## Oryza sativa Os02g0833900 (Peroxidase)

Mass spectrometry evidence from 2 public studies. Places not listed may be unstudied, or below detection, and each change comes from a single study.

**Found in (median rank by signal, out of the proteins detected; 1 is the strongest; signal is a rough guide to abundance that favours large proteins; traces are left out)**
* shoot (Oryza sativa with Rhizoctonia solani) | #2000 of 4300 (1 study)
* shoot | #2300 of 4300 (1 study)
* leaf | #3700 of 6200 (1 study)